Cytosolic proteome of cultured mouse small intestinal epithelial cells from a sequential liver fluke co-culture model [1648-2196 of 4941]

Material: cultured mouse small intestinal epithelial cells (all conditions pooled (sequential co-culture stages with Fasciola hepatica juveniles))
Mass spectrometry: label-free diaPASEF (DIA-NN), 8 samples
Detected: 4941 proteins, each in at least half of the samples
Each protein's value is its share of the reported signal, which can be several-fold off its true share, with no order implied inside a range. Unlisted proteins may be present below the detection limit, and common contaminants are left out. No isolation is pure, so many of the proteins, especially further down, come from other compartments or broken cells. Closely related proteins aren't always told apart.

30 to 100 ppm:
Abi1: annotated in: cytoplasm and nucleus
Acad9: annotated in: mitochondrion
Aco1: annotated in: cytoplasm and cytosol
Acot2: annotated in: mitochondrion
Acp2: annotated in: lysosome
Acss2: annotated in: cytoplasm and cytosol
Acy3: annotated in: apical cell membrane and cytoplasm
Acyp1
Adam10: annotated in: cell membrane and Golgi
Add3: annotated in: cytoplasm and cytoskeleton
Afap1: annotated in: cytoplasm and cytoskeleton
Afap1l1: annotated in: cytoplasm and cell projection
Agfg1: annotated in: nucleus and cytoplasmic vesicle
Agl
Ago2: annotated in: cytoplasm and p-body
Aif1l: annotated in: cytoplasm and cytoskeleton
Aifm1: annotated in: mitochondrion and cytoplasm
Aldh6a1: annotated in: mitochondrion
Aldh7a1: annotated in: cytoplasm and cytosol
Anapc5: annotated in: nucleus and cytoplasm
Anln: annotated in: nucleus and cytoplasm
Ap1s1: annotated in: Golgi and cytoplasmic vesicle membrane
Ap3b2/Ap3b1: annotated in: cytoplasmic vesicle and clathrin-coated vesicle membrane
Ap3d1: annotated in: cytoplasm and Golgi
Ap3m1: annotated in: Golgi and cytoplasmic vesicle membrane
Apip: annotated in: cytoplasm
Apobr: annotated in: cell membrane
Appl1: annotated in: early endosome membrane and nucleus
Araf/Braf/Raf1
Arap3: annotated in: cytoplasm and cell membrane
Arhgap17: annotated in: membrane and cytoplasm
Arhgap31: annotated in: cell projection and lamellipodium
Arhgef2: annotated in: cytoplasm and cytoskeleton
Arhgef40: annotated in: cytoplasm
Ascc2: annotated in: nucleus
Aspscr1: annotated in: endomembrane system and endoplasmic reticulum
Atg7: annotated in: cytoplasm and preautophagosomal structure
Atl3: annotated in: endoplasmic reticulum
Atp5pd: annotated in: mitochondrion
Atp5pf: annotated in: mitochondrion
Atp6v1d: annotated in: membrane and cytoplasmic vesicle
Atp6v1f: annotated in: cytoplasmic vesicle and secretory vesicle
B2m: annotated in: secreted
Baiap2: annotated in: cytoplasm and membrane
Baz2a: annotated in: nucleus and nucleolus
Bcap31: annotated in: endoplasmic reticulum
Bcl2l1: annotated in: mitochondrion and nucleus
Bdh1: annotated in: mitochondrion
Bola1: annotated in: mitochondrion
Bud23: annotated in: nucleus and nucleoplasm
Bysl: annotated in: cytoplasm and nucleus
C3: annotated in: secreted and cell surface
Ca13
Calcrl: annotated in: cell membrane
Camk1: annotated in: cytoplasm and nucleus
Camk2g: annotated in: sarcoplasmic reticulum membrane
Carnmt1: annotated in: cytoplasm and cytosol
Cat: annotated in: peroxisome
Ccar2: annotated in: nucleus and cytoplasm
Ccdc124: annotated in: cytoplasm and cytoskeleton
Ccdc25: annotated in: cell membrane and endomembrane system
Ccdc43
Ccna2: annotated in: nucleus and cytoplasm
Ccz1: annotated in: lysosome
Cd151: annotated in: cell membrane
Cdk11b
Cdk17
Cdk18
Cdr2l
Cep55: annotated in: cytoplasm and cytoskeleton
Cert1: annotated in: cytoplasm and Golgi
Cetn2: annotated in: cytoplasm and cytoskeleton
Cgnl1: annotated in: cell junction and tight junction
Chd1: annotated in: nucleus and cytoplasm
Chmp3: annotated in: cytoplasm and cytosol
Cip2a: annotated in: cytoplasm and chromosome
Clasp1: annotated in: cytoplasm and cytoskeleton
Clint1: annotated in: cytoplasm and perinuclear region
Clp1: annotated in: nucleus
Cnot2: annotated in: cytoplasm and nucleus
Cnpy3: annotated in: endoplasmic reticulum
Coa7: annotated in: mitochondrion
Cog7: annotated in: Golgi
Commd10: annotated in: cytoplasm and nucleus
Commd9: annotated in: nucleus and cytoplasmic vesicle
Cope: annotated in: cytoplasm and Golgi
Coq9: annotated in: mitochondrion
Cox17: annotated in: mitochondrion and cytoplasm
Cox5b: annotated in: mitochondrion
Cox7c: annotated in: mitochondrion
Cpped1: annotated in: cytoplasm
Crip1
Crtap: annotated in: secreted and extracellular space
Cryzl1: annotated in: early endosome
Csk: annotated in: cytoplasm and cell membrane
Cstb: annotated in: cytoplasm
Cstf2t: annotated in: nucleus
Ctr9: annotated in: nucleus
Ctsl: annotated in: lysosome and apical cell membrane
Cuta
Cwf19l1
Czib
Dcaf1: annotated in: cytoplasm and nucleus
Dcaf5
Dcaf7: annotated in: cytoplasm and nucleus
Dctn4: annotated in: cytoplasm and cytoskeleton
Ddi2: annotated in: cytoplasm and cytosol
Ddx47: annotated in: nucleus and nucleolus
Ddx54: annotated in: nucleus and nucleolus
Decr1: annotated in: mitochondrion
Dglucy: annotated in: mitochondrion
Dhcr24: annotated in: endoplasmic reticulum and Golgi
Dhrs1: annotated in: endoplasmic reticulum
Dhx29: annotated in: cytoplasm
Dhx30: annotated in: cytoplasm and mitochondrion
Dis3: annotated in: cytoplasm and nucleus
Dnaaf10: annotated in: dynein axonemal particle
Dnaaf5: annotated in: cytoplasm and cytoplasmic granule
Dnajb11: annotated in: endoplasmic reticulum
Dnajc10: annotated in: endoplasmic reticulum
Dock4: annotated in: cell membrane and cytoplasm
Dpcd
Dpp7: annotated in: lysosome and cytoplasmic vesicle
Dpy30: annotated in: nucleus and Golgi
Dst: annotated in: cytoplasm and cytoskeleton
Dtymk
Dus3l
Dysf: annotated in: cell membrane and sarcolemma
Echdc1: annotated in: cytoplasm and cytosol
Edf1: annotated in: cytoplasm and nucleus
Eef1e1: annotated in: cytoplasm and nucleus
Ei24: annotated in: nucleus and cytoplasm
Eif2b1: annotated in: cytoplasm and cytosol
Eif2b2: annotated in: cytoplasm and cytosol
Eif2s3y
Elp2: annotated in: cytoplasm and nucleus
Emc8: annotated in: endoplasmic reticulum
Eng: annotated in: cell membrane
Epm2aip1: annotated in: endoplasmic reticulum
Erap1: annotated in: endoplasmic reticulum
Erc1: annotated in: cytoplasm and cytoskeleton
Ergic1: annotated in: endoplasmic reticulum and Golgi
Ermp1: annotated in: endoplasmic reticulum
Esyt1: annotated in: endoplasmic reticulum and cell membrane
Exoc4: annotated in: midbody and midbody ring
Exosc6: annotated in: cytoplasm and nucleus
Exosc9: annotated in: cytoplasm and nucleus
Fam98b: annotated in: nucleus and cytoplasm
Fhip2a
Fip1l1: annotated in: nucleus
Fis1: annotated in: mitochondrion and peroxisome
Fli1: annotated in: nucleus
Fn1: annotated in: secreted and extracellular space
Fnta
Frk: annotated in: cytoplasm and nucleus
Fryl
Fstl1: annotated in: secreted
Fut11: annotated in: endoplasmic reticulum
Gak: annotated in: cytoplasm and perinuclear region
Galnt1: annotated in: Golgi and secreted
Gba1: annotated in: lysosome
Gbe1
Gbf1: annotated in: Golgi and endoplasmic reticulum
Gch1: annotated in: cytoplasm and nucleus
Gemin5: annotated in: nucleus and nucleoplasm
Gfer: annotated in: mitochondrion
Gfm1: annotated in: mitochondrion
Gfpt1
Gga1: annotated in: Golgi and endosome membrane
Gipc1: annotated in: cytoplasm and membrane
Glb1: annotated in: lysosome
Gls: annotated in: mitochondrion and cytoplasm
Gm2a: annotated in: lysosome
Gm49416
Gmppa: annotated in: cytoplasm
Gmppb: annotated in: cytoplasm
Gmpr2
Gnaq: annotated in: cell membrane and Golgi
Gnpda2: annotated in: cytoplasm
Gpd1l: annotated in: cytoplasm
Gphn: annotated in: postsynaptic cell membrane and cell membrane
Grk2: annotated in: cytoplasm and cell membrane
Grn: annotated in: secreted and lysosome
Gsta3: annotated in: cytoplasm
Gtf2f2: annotated in: nucleus
Hat1: annotated in: nucleus and mitochondrion
Hbs1l: annotated in: cytoplasm
Hdac1: annotated in: nucleus
Hdac2: annotated in: nucleus and cytoplasm
Hdgfl2: annotated in: cytoplasm and nucleus
Hdhd3
Herc4: annotated in: cytoplasm and cytosol
Hexb: annotated in: lysosome and cytoplasmic vesicle
Hibadh: annotated in: mitochondrion
Hid1: annotated in: cytoplasm and Golgi
Hint2: annotated in: mitochondrion
Hm13: annotated in: endoplasmic reticulum and membrane
Hmga1: annotated in: nucleus and chromosome
Hmga2: annotated in: nucleus
Hmgb3: annotated in: nucleus and chromosome
Hmox2: annotated in: microsome membrane and endoplasmic reticulum
Hnrnpdl: annotated in: nucleus and cytoplasm
Hnrnpul1: annotated in: nucleus
Homer3: annotated in: cytoplasm and postsynaptic density
Hs1bp3
Hspa1b/Hspa1a: annotated in: cytoplasm and cytoskeleton
Hspg2: annotated in: secreted and extracellular space
Hyi
Iars2: annotated in: mitochondrion
Idh3g: annotated in: mitochondrion
Igf2bp3: annotated in: nucleus and cytoplasm
Ikbkb: annotated in: cytoplasm and nucleus
Il33: annotated in: nucleus and chromosome
Impdh1: annotated in: cytoplasm and nucleus
Inppl1: annotated in: cytoplasm and cytosol
Ipo11: annotated in: cytoplasm and nucleus
Ist1: annotated in: cytoplasmic vesicle and cytoplasm
Itgb4: annotated in: cell membrane and cell junction
Itpa: annotated in: cytoplasm
Ivns1abp: annotated in: cytoplasm and cytoskeleton
Iws1: annotated in: nucleus
Jmjd6: annotated in: nucleus and nucleoplasm
Jpt1: annotated in: nucleus and cytoplasm
Kbtbd2
Kif15: annotated in: cytoplasm and cytoskeleton
Klc2: annotated in: cytoplasm and cytoskeleton
Klhl22: annotated in: cytoplasm and cytosol
Kntc1: annotated in: cytoplasm and nucleus
Kpna1: annotated in: cytoplasm and nucleus
Kpna6: annotated in: cytoplasm
Lamb1: annotated in: secreted and extracellular space
Lamc1: annotated in: secreted and extracellular space
Larp4b: annotated in: cytoplasm and cytosol
Larp7: annotated in: nucleus and nucleoplasm
Lbr: annotated in: nucleus and cytoplasm
Ldlr: annotated in: cell membrane and membrane
Lgals3: annotated in: cytoplasm and nucleus
Lgals3bp: annotated in: secreted and extracellular space
Lig1: annotated in: nucleus
Lima1: annotated in: cytoplasm and cell junction
Lin7c: annotated in: cell membrane and basolateral cell membrane
Lipa: annotated in: lysosome
Lmnb1: annotated in: nucleus
Lmnb2: annotated in: nucleus
Lonp1: annotated in: mitochondrion
Lrpprc: annotated in: mitochondrion and nucleus
Lrrfip1: annotated in: nucleus and cytoplasm
Luc7l
Lxn: annotated in: cytoplasm
Lypla1: annotated in: cytoplasm and cell membrane
Lypla2: annotated in: cytoplasm
Lyplal1: annotated in: cytoplasm and cytosol
M6pr: annotated in: lysosome
Maea: annotated in: cytoplasm and nucleus
Man2c1: annotated in: cytoplasm
Maoa: annotated in: mitochondrion
Map2k3
Map4k4: annotated in: cytoplasm
Mapk8ip3: annotated in: cytoplasm and Golgi
Mast4: annotated in: cytoplasm
Mbd3: annotated in: nucleus and chromosome
Mcl1: annotated in: membrane and cytoplasm
Mcmbp: annotated in: nucleus
Metap1: annotated in: cytoplasm
Micall2: annotated in: cell membrane and cell junction
Mlkl: annotated in: cytoplasm and cell membrane
Mpp1: annotated in: cell membrane and cell projection
Mpst: annotated in: cytoplasm and mitochondrion
Mrfap1: annotated in: nucleus and cytoplasm
Mrpl12: annotated in: mitochondrion
Mrto4: annotated in: nucleus and nucleolus
Msto1: annotated in: mitochondrion and cytoplasm
Mta1: annotated in: nucleus and cytoplasm
Mtch2: annotated in: mitochondrion
Mtmr2: annotated in: cytoplasm and early endosome membrane
Mtpn: annotated in: cytoplasm and nucleus
Mug1: annotated in: secreted
Myo18a: annotated in: Golgi and cytoplasm
Myo1b
Nae1: annotated in: cell membrane
Ncapg
Ncaph: annotated in: nucleus and cytoplasm
Ncbp2: annotated in: nucleus and cytoplasm
Nckap1: annotated in: cell membrane and cell projection
Ncstn: annotated in: membrane and cytoplasmic vesicle membrane
Ndrg3
Nectin2: annotated in: cell membrane
Nedd4l: annotated in: cytoplasm and Golgi
Nek7: annotated in: nucleus and cytoplasm
Nelfb: annotated in: nucleus
Nfkb1: annotated in: cytoplasm and nucleus
Nfkb2: annotated in: nucleus and cytoplasm
Nfu1: annotated in: mitochondrion and cytoplasm
Nid1: annotated in: secreted and extracellular space
Nif3l1: annotated in: cytoplasm and nucleus
Nit2: annotated in: cytoplasm
Nmes1: annotated in: nucleus
Nob1: annotated in: nucleus
Nol4l
Nop2: annotated in: nucleus and nucleolus
Nr3c1: annotated in: cytoplasm and nucleus
Nrf1: annotated in: nucleus
Nudcd3
Nup107: annotated in: nucleus and nuclear pore complex
Nup205
Nup214: annotated in: nucleus and nuclear pore complex
Nup98: annotated in: nucleus and nuclear pore complex
Osbpl9: annotated in: late endosome membrane and Golgi
Otud6b
Oxr1: annotated in: mitochondrion and nucleus
Oxsr1: annotated in: cytoplasm
Pacs1: annotated in: Golgi
Paf1: annotated in: nucleus
Pak1ip1: annotated in: nucleus and nucleolus
Parp3: annotated in: nucleus and chromosome
Parva: annotated in: cell junction and focal adhesion
Pbk
Pcyt2
Pde12: annotated in: mitochondrion
Pdhb: annotated in: mitochondrion
Pds5b: annotated in: nucleus
Pdxk: annotated in: cytoplasm and cytosol
Pea15: annotated in: cytoplasm
Peak1: annotated in: cytoplasm and cytoskeleton
Pex19: annotated in: cytoplasm and peroxisome
Pfdn4
Pgm3
Pgrmc2: annotated in: membrane and nucleus
Phf5a: annotated in: nucleus
Phf6: annotated in: nucleus and nucleolus
Pin1rt1
Pir: annotated in: nucleus and cytoplasm
Pkp1: annotated in: nucleus and cytoplasm
Pld3: annotated in: endoplasmic reticulum and lysosome
Plekho2
Pmpcb: annotated in: mitochondrion
Pofut1: annotated in: endoplasmic reticulum
Poglut1: annotated in: endoplasmic reticulum
Poglut3: annotated in: endoplasmic reticulum
Pole3: annotated in: nucleus
Polr1a: annotated in: nucleus and nucleolus
Polr1b: annotated in: nucleus and nucleolus
Polr1f: annotated in: nucleus and nucleolus
Polr2c: annotated in: nucleus
Polr2d: annotated in: nucleus
Polr2f: annotated in: nucleus and nucleolus
Polr3f: annotated in: nucleus
Pop1
Ppcs
Ppfibp1: annotated in: cytoplasm and cell cortex
Ppp2r5a: annotated in: cytoplasm and nucleus
Ppp4r2: annotated in: cytoplasm and cytoskeleton
Ppp4r3a: annotated in: cytoplasm and cytoskeleton
Ppp6r3: annotated in: cytoplasm and nucleus
Praf2: annotated in: endosome membrane
Prkab1
Prkacb: annotated in: cytoplasm and cell membrane
Prkag1
Prkca: annotated in: cytoplasm and cell membrane
Prkra: annotated in: cytoplasm and perinuclear region
Prmt3: annotated in: cytoplasm and cytosol
Prpf38a: annotated in: nucleus
Prpf6: annotated in: nucleus and nucleoplasm
Prpsap1
Prpsap2
Psmf1: annotated in: cytoplasm and endoplasmic reticulum
Psmg1: annotated in: cytoplasm and endoplasmic reticulum
Psmg2: annotated in: nucleus
Ptgr1: annotated in: cytoplasm
Ptpn1: annotated in: endoplasmic reticulum
Pum2: annotated in: cytoplasm and cytoplasmic granule
Pus10: annotated in: nucleus and cytoplasm
Pus7: annotated in: nucleus
Pvr
Pwp1: annotated in: nucleus and nucleolus
Pycr2: annotated in: cytoplasm and mitochondrion
Qrich1: annotated in: nucleus and cytoplasm
Rab23: annotated in: cell membrane and cytoplasm
Rab2a: annotated in: endoplasmic reticulum and melanosome
Rab32: annotated in: mitochondrion and cytoplasmic vesicle
Rab4b: annotated in: cell membrane and early endosome membrane
Rab5a: annotated in: cell membrane and early endosome membrane
Rabac1: annotated in: cell membrane and cytoplasm
Rabep2: annotated in: cytoplasm and early endosome
Rabgap1: annotated in: cytoplasm and cytosol
Rabggta
Raet1a: annotated in: cell membrane
Ranbp9: annotated in: cytoplasm and cell membrane
Raver1: annotated in: nucleus and cytoplasm
Rbm12: annotated in: nucleus
Rbm14: annotated in: nucleus and nucleolus
Rbm4b: annotated in: nucleus and nucleolus
Rbm7: annotated in: nucleus and nucleoplasm
Rbms2: annotated in: nucleus
Rbpms: annotated in: nucleus and cytoplasm
Rcc2: annotated in: nucleus and nucleolus
Rcn2: annotated in: endoplasmic reticulum
Rdh11: annotated in: endoplasmic reticulum
Rfc2: annotated in: nucleus
Rfc4: annotated in: nucleus
Rfc5: annotated in: nucleus
Rgl2
Rhob: annotated in: late endosome membrane and cell membrane
Rhog: annotated in: cell membrane
Rin1: annotated in: cytoplasm and membrane
Ripk1: annotated in: cytoplasm and cell membrane
Rmdn3: annotated in: mitochondrion and cytoplasm
Rnmt: annotated in: nucleus
Rpa1: annotated in: nucleus and pml body
Rpa3: annotated in: nucleus
Rps6ka4: annotated in: nucleus
Rrp9: annotated in: nucleus and nucleolus
S1pr1: annotated in: cell membrane and endosome
Sacm1l: annotated in: endoplasmic reticulum and Golgi
Safb: annotated in: nucleus
Samhd1: annotated in: nucleus and chromosome
Sbds: annotated in: cytoplasm and nucleus
Sbf1: annotated in: cytoplasm and perinuclear region
Scfd1: annotated in: cytoplasm and endoplasmic reticulum
Scrn1: annotated in: cytoplasm
Sec11a: annotated in: endoplasmic reticulum
Sec24a: annotated in: cytoplasmic vesicle and copii-coated vesicle membrane
Sec24d
Selenoh
Selenom: annotated in: cytoplasm and perinuclear region
Selp: annotated in: cell membrane
Sephs1: annotated in: cell membrane and nucleus
Septin8: annotated in: cytoplasm and cytoskeleton
Serpinb6c
Serpine1: annotated in: secreted
Setd7: annotated in: nucleus and chromosome
Sf3a2: annotated in: nucleus
Sh3kbp1: annotated in: cytoplasm and cytoskeleton
Sh3pxd2b: annotated in: cytoplasm and cell projection
Shcbp1: annotated in: midbody and cytoplasm
She
Shroom4: annotated in: cytoplasm and cytoskeleton
Siae: annotated in: lysosome and cytoplasm
Sil1: annotated in: endoplasmic reticulum
Sipa1: annotated in: nucleus and cytoplasm
Skic2: annotated in: nucleus and cytoplasm
Slc25a1: annotated in: mitochondrion
Slc25a11: annotated in: mitochondrion
Slc25a24: annotated in: mitochondrion
Smarca4: annotated in: nucleus
Smarca5: annotated in: nucleus and chromosome
Smc1a: annotated in: nucleus and chromosome
Smchd1: annotated in: chromosome
Smu1: annotated in: cytoplasm and nucleus
Smyd5: annotated in: cytoplasm
Snrpc: annotated in: nucleus
Snx27: annotated in: early endosome membrane and cytoplasm
Snx5: annotated in: endosome and early endosome
Snx8: annotated in: early endosome membrane
Son: annotated in: nucleus
Sorbs2: annotated in: cytoplasm and perinuclear region
Spcs2: annotated in: endoplasmic reticulum
Spryd4
Sptb/Sptbn1: annotated in: cytoplasm and cytoskeleton
Src: annotated in: cell membrane and mitochondrion
Srgap2: annotated in: cell membrane and cell projection
Srp14: annotated in: cytoplasm
Srpk1: annotated in: cytoplasm and nucleus
Srpk2: annotated in: cytoplasm and nucleus
Srrm1: annotated in: nucleus
Srsf4: annotated in: nucleus
Stab1: annotated in: membrane
Stat6: annotated in: cytoplasm and nucleus
Stau1: annotated in: cytoplasm and rough endoplasmic reticulum
Stk38: annotated in: nucleus and cytoplasm
Strn: annotated in: cytoplasm and membrane
Strn4: annotated in: cytoplasm and membrane
Stt3a: annotated in: endoplasmic reticulum
Supt4h1a/Supt4h1b: annotated in: nucleus
Supt6h: annotated in: nucleus
Synpo: annotated in: cytoplasm and cytoskeleton
Taf6l: annotated in: nucleus
Tars3: annotated in: cytoplasm and nucleus
Tbc1d1: annotated in: nucleus
Tbc1d22a
Tbc1d9b: annotated in: membrane
Tfrc: annotated in: cell membrane and melanosome
Tial1: annotated in: nucleus and cytoplasm
Timeless: annotated in: nucleus and chromosome
Timm8b: annotated in: mitochondrion
Tle3/Tle4: annotated in: nucleus
Tmem167a: annotated in: Golgi
Tmem33: annotated in: endoplasmic reticulum and melanosome
Tnfaip2
Tomm70: annotated in: mitochondrion
Top1: annotated in: nucleus and nucleolus
Tp53bp1: annotated in: nucleus and chromosome
Tpr: annotated in: nucleus and nuclear pore complex
Tprkb: annotated in: cytoplasm and cytosol
Tra2b: annotated in: nucleus
Trappc4: annotated in: postsynaptic cell membrane and Golgi
Trappc5: annotated in: Golgi and endoplasmic reticulum
Trim25: annotated in: cytoplasm and stress granule
Trip10: annotated in: cytoplasm and cytoskeleton
Trip12: annotated in: nucleus and nucleoplasm
Trmt1: annotated in: mitochondrion and nucleus
Trmt112: annotated in: nucleus and nucleoplasm
Trmt2a: annotated in: cytoplasm and cytosol
Trmt5: annotated in: mitochondrion and nucleus
Trmt6: annotated in: nucleus
Tsr1: annotated in: nucleus and nucleolus
Ttc39b
Tubgcp2: annotated in: cytoplasm and cytoskeleton
Txlna
Ube2c
Ube2o: annotated in: cytoplasm and nucleus
Ube4b: annotated in: cytoplasm and nucleus
Ubfd1
Ubr7
Ubxn7: annotated in: nucleus
Uchl1: annotated in: cytoplasm and endoplasmic reticulum
Uchl3: annotated in: cytoplasm
Uchl4/Uchl3: annotated in: cytoplasm
Ufm1: annotated in: nucleus and cytoplasm
Unc45a: annotated in: cytoplasm and perinuclear region
Uprt: annotated in: cytoplasm and nucleus
Uqcrc1: annotated in: mitochondrion
Urod: annotated in: cytoplasm and cytosol
Usp10: annotated in: cytoplasm and nucleus
Usp15: annotated in: cytoplasm and nucleus
Usp4: annotated in: cytoplasm and nucleus
Usp47: annotated in: cytoplasm
Vamp8: annotated in: lysosome and late endosome membrane
Vapa: annotated in: endoplasmic reticulum and cell membrane
Vcpip1: annotated in: nucleus and cytoplasm
Vps18: annotated in: late endosome membrane and lysosome
Vps28: annotated in: cell membrane and late endosome membrane
Vps36: annotated in: cytoplasm and endosome
Vrk1: annotated in: nucleus and cytoplasm
Vwa5a
Washc5: annotated in: cytoplasm and cytosol
Wasl: annotated in: cytoplasm and cytoskeleton
Wdr12: annotated in: nucleus and nucleolus
Wdr6: annotated in: cytoplasm
Wdr82: annotated in: nucleus and chromosome
Xpo4: annotated in: cytoplasm and nucleus
Xrcc5: annotated in: nucleus and nucleolus
Ythdc1: annotated in: nucleus
Zmpste24: annotated in: endoplasmic reticulum and nucleus
Znf148: annotated in: nucleus
Znf207: annotated in: nucleus and chromosome
Zng1: annotated in: nucleus
Zpr1: annotated in: nucleus and cytoplasm
Zranb2: annotated in: nucleus